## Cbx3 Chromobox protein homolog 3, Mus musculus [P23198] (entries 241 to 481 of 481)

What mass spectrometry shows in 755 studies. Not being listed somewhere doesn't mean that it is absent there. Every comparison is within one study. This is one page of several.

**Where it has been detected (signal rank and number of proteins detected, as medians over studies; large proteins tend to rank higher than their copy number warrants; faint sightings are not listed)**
superior mesenteric artery	rank 1000 of 2400 (1 study)
oocytes	rank 840 of 1700 (3 studies, 620 to 1000)
aorta	rank 1300 of 4000 (4 studies, 680 to 2000)
visceral adipose tissue	rank 1600 of 6300 (2 studies, 1500 to 1800)
pancreatic islets	rank 1500 of 5700 (6 studies, 520 to 2700)
bone marrow-derived macrophages (Mus musculus with Mycobacterium avium)	rank 950 of 2100 (1 study)
primary neurons	rank 2000 of 9200 (1 study)
bone marrow-derived dendritic cells (Mus musculus with Murine coronavirus)	rank 1000 of 2600 (1 study)
liver endothelial cells	rank 1300 of 4100 (1 study)
C2C12 cells	rank 1600 of 6100 (2 studies, 870 to 2400)
dentate gyrus	rank 1300 of 3800 (2 studies, 1100 to 1500)
muscle-tendon junction	rank 1200 of 3400 (1 study)
cortex	rank 1400 of 4200 (3 studies, 1200 to 1700)
distal colon	rank 1600 of 6000 (1 study)
trachea	rank 760 of 1300 (1 study)
brain	rank 1400 of 4400 (41 studies, middle half 1200 to 2200)
adipose tissue	rank 1800 of 6500 (1 study)
kidney	rank 1600 of 5200 (20 studies, middle half 1400 to 2200)
NSC-34 cells	rank 1700 of 6300 (1 study)
proximal colon	rank 1700 of 5900 (1 study)
sciatic nerve	rank 1800 of 6400 (5 studies, 1400 to 2000)
muscle	rank 1300 of 3500 (1 study)
synovial fluid	rank 1000 of 2000 (1 study)
hepatocytes	rank 1900 of 7100 (2 studies, 1500 to 2300)
heart left ventricle	rank 1500 of 4200 (3 studies, 440 to 2300)
subcutaneous adipose tissue	rank 1800 of 6200 (2 studies, 1300 to 2300)
ileum (Mus musculus with Schistosoma mansoni)	rank 740 of 1100 (1 study)
cecal submucosal edema	rank 1000 of 2100 (1 study)
hepatocellular carcinoma tumor	rank 760 of 1100 (1 study)
subcutaneous white adipose tissue	rank 1800 of 6100 (3 studies, 1100 to 3800)
8-cell embryo	rank 1100 of 2400 (1 study)
hypothalamus	rank 1600 of 5000 (6 studies, 890 to 2000)
lymph node fibroblastic reticular cells	rank 1200 of 2800 (1 study)
nucleus accumbens	rank 1400 of 3600 (2 studies, 650 to 2200)
liver	rank 1700 of 4900 (71 studies, middle half 1300 to 2400)
gastric epithelial cells	rank 1700 of 4400 (1 study)
cortico-hippocampal neurons	rank 1600 of 3800 (1 study)
N9 microglia	rank 2000 of 6300 (1 study)
lens fiber cells	rank 1200 of 2300 (1 study)
heart	rank 1600 of 4000 (30 studies, middle half 1200 to 1900)
cerebrospinal fluid	rank 1200 of 2200 (1 study)
skeletal muscle	rank 1500 of 3600 (11 studies, middle half 1400 to 1800)
pulmonary artery smooth muscle cells	rank 1200 of 2200 (1 study)
B16 cells	rank 2000 of 5600 (1 study)
soleus muscle	rank 1900 of 4800 (5 studies, 1100 to 2900)
suprachiasmatic nucleus	rank 1000 of 1500 (1 study)
motor cortex	rank 1200 of 2100 (1 study)
glomeruli	rank 2700 of 9700 (1 study)
midbrain	rank 2000 of 5100 (1 study)
hippocampal slice culture	rank 1200 of 1800 (1 study)
brown adipose tissue	rank 1800 of 4000 (8 studies, middle half 1700 to 1900)
spinal cord	rank 1700 of 3400 (4 studies, 880 to 1800)
colon (Mus musculus with Citrobacter rodentium)	rank 2000 of 4700 (1 study)
tendon	rank 1700 of 3600 (1 study)
prefrontal cortex	rank 2200 of 5600 (4 studies, 870 to 3100)
tibialis anterior muscle	rank 1500 of 2500 (2 studies, 1300 to 1600)
thalamus	rank 2800 of 8800 (1 study)
cortical thymic epithelial cells	rank 1600 of 2900 (1 study)
kidney tubules	rank 2200 of 5600 (1 study)
aortic root	rank 1500 of 2400 (1 study)
cortical astrocytes	rank 1900 of 3900 (2 studies, 680 to 3100)
saliva	rank 1600 of 2700 (1 study)
right ventricle	rank 2200 of 5000 (2 studies)
right atrium	rank 2300 of 5500 (2 studies, 1800 to 2800)
left atrium	rank 2400 of 5300 (2 studies, 1900 to 2900)
corpus callosum	rank 2400 of 5100 (2 studies, 1700 to 3000)
mast cells	rank 2700 of 6600 (1 study)
left ventricle	rank 2400 of 4900 (4 studies, 1100 to 2500)
Purkinje cells	rank 1800 of 2600 (1 study)
cardiomyocytes	rank 2600 of 5800 (2 studies, 1700 to 3600)
mixed forebrain culture	rank 2000 of 3300 (1 study)
gastrocnemius muscle	rank 2400 of 4700 (2 studies, 2300 to 2500)
rectus femoris muscle	rank 1800 of 2700 (1 study)
cultured hippocampal neurons	rank 2600 of 4400 (1 study)

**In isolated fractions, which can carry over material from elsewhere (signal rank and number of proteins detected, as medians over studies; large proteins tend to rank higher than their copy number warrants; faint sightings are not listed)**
Neuro-2a cells, insoluble fraction	rank 20 of 800 (1 study)
dental epithelium, nucleus	rank 41 of 2000 (1 study)
embryonic stem cells, acid-extracted histones	rank 62 of 1200 (1 study)
early differentiated embryonic stem cells, chromatin	rank 120 of 4200 (1 study)
epiblast stem cells, chromatin	rank 140 of 4000 (1 study)
embryonic stem cells, chromatin	rank 170 of 3400 (6 studies, 120 to 410)
brain, nucleus	rank 170 of 3100 (1 study)
cortical cultures, culture medium (Mus musculus with Human alphaherpesvirus 1)	rank 160 of 2600 (1 study)
pluripotent stem cells, chromatin	rank 250 of 5600 (1 study)
cortical cultures, culture medium	rank 170 of 2500 (1 study)
stem cells, chromatin	rank 240 of 4300 (1 study)
brain microvessels, microvascular fragments	rank 350 of 9100 (1 study)
embryonic stem cells, mitotic chromosomes	rank 240 of 3100 (1 study)
induced regulatory T cells, cell surface	rank 210 of 2400 (1 study)
embryonic stem cells, nucleus	rank 300 of 4200 (3 studies, 33 to 770)
pancreas, soluble fraction	rank 290 of 4000 (1 study)
liver, nucleus	rank 240 of 2800 (1 study)
forebrain excitatory neurons, nucleus	rank 240 of 2100 (1 study)
brain, pericentric heterochromatin	rank 280 of 2800 (1 study)
primary neurons, culture medium	rank 120 of 470 (1 study)
Melan-a cells, culture medium	rank 170 of 850 (1 study)
bone marrow, cytoplasm	rank 510 of 7300 (1 study)
retina outer nuclear layer, outer nuclear layer	rank 340 of 3200 (1 study)
Tm1 cells, culture medium	rank 180 of 940 (1 study)
small intestinal epithelial cells, cytosol	rank 430 of 4900 (1 study)
hepatic stellate cells, cytosol	rank 360 of 3100 (1 study)
bone marrow, membranes	rank 600 of 8500 (1 study)
RAW264.7 cells, extracellular vesicles	rank 210 of 930 (1 study)
cancer-associated fibroblasts, culture medium	rank 420 of 3400 (1 study)
leptotene/zygotene spermatocytes, chromatin	rank 300 of 1700 (1 study)
cytotoxic T cells, culture medium	rank 250 of 1000 (1 study)
mesothelial cells, cytosol	rank 520 of 4200 (1 study)
MC38 cells, culture medium	rank 350 of 1800 (1 study)
bone marrow neutrophils, neutrophil extracellular traps	rank 570 of 4600 (1 study)
cortical neuron soma, soma	rank 640 of 5800 (1 study)
pancreatic cancer cells, culture medium	rank 460 of 2800 (1 study)
liver, pericentric heterochromatin	rank 400 of 2100 (1 study)
MH-S cells, extracellular vesicles	rank 580 of 4300 (1 study)
embryonic fibroblasts, chromatin gradient fraction 2	rank 420 of 1900 (1 study)
8661 pancreatic cancer cells, culture medium	rank 500 of 2600 (1 study)
GT1-7 cells, mitochondria	rank 580 of 3400 (1 study)
embryonic stem cells, nuclear extract	rank 580 of 3200 (2 studies, 540 to 630)
bone marrow neutrophils, neutrophil extracellular traps (Mus musculus with SFTS virus)	rank 690 of 4200 (1 study)
lung, nuclear extract	rank 940 of 7400 (1 study)
pachytene/diplotene/diakinesis spermatocytes, chromatin	rank 500 of 2000 (1 study)
frontal cortex, synaptosomes	rank 610 of 3000 (1 study)
iKras PDAC cells, RNA-bound proteins (OOPS interface)	rank 610 of 2600 (1 study)
iKras PDAC cells, OOPS organic phase	rank 640 of 2600 (1 study)
astrocytes, culture medium	rank 740 of 3400 (1 study)
liver, nuclear extract	rank 1100 of 6500 (1 study)
GT1-7 cells, light organelle pellet	rank 800 of 3500 (1 study)
embryonic stem cells, cytosol	rank 780 of 3300 (1 study)
C2C12 cells, nucleus	rank 1100 of 5800 (1 study)
kidney, nuclear extract	rank 1200 of 7200 (1 study)
hepatic stellate cells, membranes	rank 890 of 3900 (1 study)
mesothelial cells, membranes	rank 1100 of 6000 (1 study)
gonadal white adipocytes, culture medium	rank 1300 of 6900 (1 study)
embryonic fibroblasts, membranes	rank 980 of 3700 (1 study)
cerebral cortex, cytosol	rank 1500 of 8200 (1 study)
small intestinal epithelial cells, membranes	rank 1300 of 6400 (1 study)
hippocampus, cytosol	rank 1500 of 7800 (1 study)
liver, cytoplasm	rank 1800 of 6600 (1 study)

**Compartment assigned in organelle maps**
nucleus	RAW264.7 cells

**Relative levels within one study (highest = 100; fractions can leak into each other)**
spleen 100, lung 41, cerebellum 34, skeletal muscle 32, down to kidney 22
thymus 100, spleen 87, lung 37
microglia 100, BV-2 cells 22, cultured microglia 21
brain 100, kidney 60, liver 55
small intestine 100, large intestine 81, lung 50, bone marrow 48, down to heart 28
dorsal root ganglion 100, paw skin 83, sciatic nerve 53, dorsal spinal cord 45
fractions of neural stem cells: nucleus 100, cytosol 41, whole 26
fractions of 4T1 cells: small extracellular vesicles 100, large extracellular vesicles 73, 2800 g pellet 53, blebbisomes 39, down to motile vesicles 11

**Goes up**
low-quality vs standard-quality feeder layer, medium at 6 h, in conditioned medium of lethally irradiated mouse 3T3-J2 fibroblast feeder cells: 2.4x (n=3)
trametinib plus nintedanib (3 days) vs untreated, in secreted proteins in concentrated culture supernatant of mouse 9091 pancreatic cancer cells: 1.5x (n=3)
trametinib plus nintedanib (7 days) vs untreated, in secreted proteins in concentrated culture supernatant of mouse 9091 pancreatic cancer cells: 2.5x (n=3)
blastocyst vs full-grown oocyte, in blastocysts from C57BL/6J female x PWK/PhJ male mice, cultured in vitro from 8-cell embryos vs full-grown oocytes of C57BL/6J female mice: quantified only in Blastocyst (n=2)
neonatal vs normal-hearing adult, in cochleae of male BALB/c mice vs cochleae of adult male BALB/c mice: 2.2x (n=3)
48 h of epiblast-like cell induction vs untreated, in mouse embryonic stem cells (E14TG2a) differentiated towards epiblast-like cells: 1.6x (n=4)
AAV wild-type Rbm20 vs PBS, in wild-type mice, in hearts of mice: 1.4x (n=4)
LPS (6 h) vs untreated, in MARCKS knockout cells, in immortalized mouse macrophages with CRISPR MARCKS knockout: 1.5x (n=3)
wild-type Citrobacter rodentium infection vs uninfected, in intestinal epithelial cells isolated from the colon of mice: 1.3x (n=2)
unilateral ureteral obstruction vs sham operation, in kidney of adult mice: 4.1x (n=5)
Apc/Smad4 intestinal cancer cachexia vs wild-type littermates, females, in liver of C57BL/6N-background mice: 1.3x (n=2)
Apc/Smad4 intestinal cancer cachexia vs wild-type littermates, males, in liver of C57BL/6N-background mice: 1.4x (n=2)
CCl4 vs olive oil control, in liver of male C57BL/6 mice: 1.4x (n=3)
MYC-driven hepatocellular carcinoma (MYC on) vs normal liver (MYC off), in liver of LAP-tTA/tetO-MYC mice: 1.9x (n=9)
advanced NASH (fibrotic) vs normal, in liver of mice: 1.6x (n=8)
IgE and IL-4 vs untreated, in cultured primary mouse mast cells: 1.8x (n=4)
IgE and IL-33 vs untreated, in cultured primary mouse mast cells: 1.9x (n=4)
IL-4 and IL-33 vs untreated, in cultured primary mouse mast cells: 2.5x (n=4)
IgE, IL-4 and IL-33 vs untreated, in cultured primary mouse mast cells: 1.8x (n=4)
morula vs 8-cell embryo, in mouse oocytes and pre-implantation embryos, zona pellucida removed: quantified only in Morula (n=2)
morula vs 8-cell embryo, in mouse oocytes and preimplantation embryos: 2x (n=3)
valinomycin with oleic acid vs valinomycin alone, in mouse NIH-3T3 fibroblasts: 1.5x (n=3)
Pkp2 conditional knockout vs control, in right ventricle of mice: 1.5x (n=5)
corneal abrasion (18 h) vs basal, in Pax6+/+ mice, in tears of adult female mice: 2x (n=5)

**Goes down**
LPS + IL-4 stimulation vs naive, in primary B cells from mouse lymph nodes, activated in culture: 2x (n=3)
activated vs naive, in primary B cells from mouse lymph nodes: 1.6x (n=3)
LPS and IL-4 (24 h) vs naive, in CD19+ B cells sorted from lymph nodes of adult C57BL/6 mice: 2.2x (n=3)
TLR9 ligand added vs none, in wild-type B cells stimulated with anti-IgM and anti-CD40, in splenic CD23+ B cells from mice, purified and stimulated in vitro: 1.5x (n=4)
TLR9 ligand added vs none, in Rock1 knockout B cells stimulated with anti-IgM and anti-CD40, in splenic CD23+ B cells from mice, purified and stimulated in vitro: 1.5x (n=4)
anti-CD40 (40 h) vs naive, in B cells purified from lymph nodes of adult C57BL/6 mice: 1.6x (n=3)
anti-CD40 + IL-4 (40 h) vs naive, in B cells purified from lymph nodes of adult C57BL/6 mice: 2.7x (n=3)
anti-IgM (40 h) vs naive, in B cells purified from lymph nodes of adult C57BL/6 mice: 1.9x (n=3)
anti-IgM + anti-CD40 (40 h) vs naive, in B cells purified from lymph nodes of adult C57BL/6 mice: 2.1x (n=3); this study has 2 more such comparisons
Compound 27 Elovl1 inhibitor (5 days) vs vehicle, in cytoplasmic fraction of bone marrow cells from INR leukemic mice co-cultured with bone marrow endothelial cells: 1.7x (n=3)
Compound 27 Elovl1 inhibitor (7 days) vs vehicle, in membrane fraction of bone marrow cells from INR leukemic mice co-cultured with bone marrow endothelial cells: 1.7x (n=3)
4 weeks vs 1 week of age, in brain of C57BL/6J mice: 1.6x (n=9)
12 weeks high-fat diet vs chow diet, in wild type, in brown adipose tissue of mice: 1.5x (n=4)
CD3/CD28 activation for 24 h vs non-stimulated, empty vector, in primary CD4+ T cells from mice transduced with an empty vector: 1.6x (n=4)
CD3/CD28 activation for 48 h vs non-stimulated, empty vector, in primary CD4+ T cells from mice transduced with an empty vector: 2x (n=4)
CD3/CD28 stimulation for 48 h vs not stimulated, Foxk1 knockout, in CD8+ T cells from wild-type mice: 2.1x (n=4)
wild-type C. rodentium-attached cells (6 dpi) vs uninfected, in EpCAM+ colonic epithelial cells sorted from distal colon of C57BL/6 mice: 1.3x (n=3)
C. rodentium-attached vs non-attached cells, wild-type infection at 6 dpi, in EpCAM+ colonic epithelial cells sorted from distal colon of C57BL/6 mice: 1.7x (n=3)
C. rodentium-attached vs non-attached cells, CRM12 infection at 6 dpi, in EpCAM+ colonic epithelial cells sorted from distal colon of C57BL/6 mice: 1.7x (n=3)
differentiated enterocyte-like state (Wnt inhibition with IWP-2) vs crypt-like state (Wnt stimulation with CHIR99021), in mini-gut organoids grown from mouse Lgr5+ intestinal stem cells in Matrigel: 2x (n=3)
differentiated (Wnt inhibition, IWP-2) vs crypt-like (Wnt stimulation, CHIR99021), in mini-gut organoids grown in Matrigel from mouse Lgr5+ intestinal stem cells: 2.1x (n=3)
4 weeks vs 1 week of age, in kidney of C57BL/6J mice: 2.9x (n=10)
postnatal day 1 vs embryonic day 15.5, wild type, in whole lenses of postnatal day 1 C57BL/6J mice vs whole lenses of embryonic day 15.5 C57BL/6J mice: 1.6x (n=3)
24 h activation with anti-CD3/CD28 vs resting, young mice, in naive CD4+ T cells purified from spleens of mice: 2.1x (n=3)
cycloheximide vs control, in mouse NIH/3T3 fibroblasts: 1.6x (n=4)
postnatal day 5 vs day 2, in oocytes isolated from mouse ovaries: 1.9x (n=6)
postnatal day 10 vs day 5, in oocytes isolated from mouse ovaries: 1.6x (n=6)
postnatal day 15 vs day 10, in oocytes isolated from mouse ovaries: 5.7x (n=6)
ERK inhibitor (24 h) vs DMSO, in primary myoblasts isolated from mouse gastrocnemius muscle and expanded in culture: 1.9x (n=3)
DMXAA (4 h) vs DMSO, in serum-free conditioned medium of mouse RAW264.7 macrophage cells: 2.2x (n=3)
activated (CD11a-positive) vs control (CD11a-negative) CD4+ T cells, in wild-type mice, in flow-sorted splenic CD4+ T cells from Plasmodium chabaudi-infected mice at day 6 of infection: 1.6x (n=3)
activated (CD11a-positive) vs control (CD11a-negative) CD4+ T cells, in P2rx7 knockout mice, in flow-sorted splenic CD4+ T cells from Plasmodium chabaudi-infected mice at day 6 of infection: 1.6x (n=3)
cold (5 °C) vs thermoneutral (30 °C), 3 weeks, in subcutaneous white adipose tissue of male C57BL/6J mice: 1.5x (n=5)

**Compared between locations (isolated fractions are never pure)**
MoVes vs small EVs, in extracellular vesicles from mouse 4T1 breast cancer cells: 8.3x lower (n=3)
MoVes vs large EVs, in extracellular vesicles from mouse 4T1 breast cancer cells: 8x lower (n=3)
brain capillary fraction vs whole brain lysate, in Mus musculus: 1.6x higher (n=4)
isolated brain endothelial cells vs full brain tissue, in Mus musculus: 2.6x higher (n=4)
dentate gyrus granule cells vs CA pyramidal cells, in Mus musculus: 1.8x higher (n=2)
dorsal spinal cord vs dorsal root ganglia, in Mus musculus: 2.2x lower (n=6)
villi vs crypts, both pair-fed, in Mus musculus: 2.4x lower (n=7)
kidney vs brain, in Mus musculus: 1.7x lower (n=2)
left atrium vs left ventricle, in heart tissue of mice: 1.7x higher (n=3)
Lgr5-high cells vs Lgr5-low cells, in Mus musculus: 2.5x higher (n=12)
liver vs brain, in Mus musculus: 1.8x lower (n=2)
lung vs kidney, in Mus musculus: quantified only in lung (n=3)
lung vs liver, ZT7, in Mus musculus nuclear extract: 1.6x higher (n=3)
nucleus vs whole cell input, in mouse neural stem cells: 3.9x higher (n=4)
nucleus vs cytosol, in mouse neural stem cells: 2.3x higher (n=4)
sorted mast cells vs total peritoneal exudate cells, in Mus musculus: 2x lower (n=6)
podocytes vs endothelial cells, in Mus musculus: 2.2x lower (n=5)
outer nuclear layer vs photoreceptor segments, in control mice, in Mus musculus: 6.1x higher (n=6)
right atrium vs right ventricle, in heart tissue of mice: 1.5x higher (n=3)
TIS vs parental cell lysate, in Mus musculus T-cell blasts: 14x lower (n=3)
exosomes vs parental cell lysate, in Mus musculus T-cell blasts: 24x lower (n=3)
TIS vs parental cell lysate, in Mus musculus T-cell blasts: 19x lower (n=3)
exosomes vs parental cell lysate, in Mus musculus T-cell blasts: 10x lower (n=3)
tendon vs muscle-tendon junction, in soleus muscle of mice, dissected into parts: 2.1x lower (n=4)

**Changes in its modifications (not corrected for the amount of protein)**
K21 lactylation (P23198): controlled cortical impact vs sham, in cortex of mice: 2.4x higher (n=5)
S102 phosphorylation (P23198): pilocarpine-induced status epilepticus vs mock treatment, both 4 h after, diazepam given to both, in hippocampus of adult male C57BL/6N mice: 2.1x higher (n=4)
S176 phosphorylation (P23198): 15 Gy irradiation vs no irradiation, PARPi-naive tumours, in BRCA1-deficient KB1P mammary tumours of mice: 6.5x higher (n=12)
S176 phosphorylation (P23198): 15 Gy irradiation vs no irradiation, PARPi-resistant tumours, in BRCA1-deficient KB1P mammary tumours of mice: 5.8x higher (n=12)
S176 phosphorylation (P23198): Fgfr2 lacking exon 18 overexpression vs GFP, in mouse NMuMG mammary epithelial cells stably expressing the indicated construct: 1.5x higher (n=4)
S93 phosphorylation (P23198): JAK2 V617F vs wild-type JAK2, both untreated, in mouse Ba/F3 pro-B cells expressing JAK2: 1.5x lower (n=4)
S93 phosphorylation (P23198): pilocarpine-induced status epilepticus vs mock treatment, both 4 h after, diazepam given to both, in hippocampus of adult male C57BL/6N mice: 2.2x higher (n=4)
S93 phosphorylation (P23198): 32 °C vs 37 °C, both in 350 mOsm/l medium, in quiescent primary lung fibroblasts from mice, grown to confluence in culture: 2.5x lower (n=2)
S95 phosphorylation (P23198): 9 µM SP600125 (24 h) vs vehicle, in immortalised PER2::LUC mouse embryonic fibroblasts: quantified only in SP600125 (n=4)
S95 phosphorylation (P23198): pilocarpine-induced status epilepticus vs mock treatment, both 4 h after, diazepam given to both, in hippocampus of adult male C57BL/6N mice: 1.8x lower (n=4)
S97 phosphorylation (P23198): pilocarpine-induced status epilepticus vs mock treatment, both 4 h after, diazepam given to both, in hippocampus of adult male C57BL/6N mice: 1.3x higher (n=4)
S99 phosphorylation (P23198): dexamethasone vs untreated, both unstimulated, in mouse 3T3-L1 adipocytes differentiated in culture: 2.1x higher (n=4)
S99 phosphorylation (P23198): Ybx1 shRNA knockdown vs non-targeting shRNA, in mouse Ba/F3 pro-B cells expressing JAK2 V617F: 2.1x higher (n=4)
S99 phosphorylation (P23198): pilocarpine-induced status epilepticus vs mock treatment, both 4 h after, diazepam given to both, in hippocampus of adult male C57BL/6N mice: 1.3x higher (n=4)
S99 phosphorylation (P23198): pilocarpine-induced status epilepticus vs mock treatment, both 24 h after, diazepam given to both, in hippocampus of adult male C57BL/6N mice: 1.3x lower (n=4)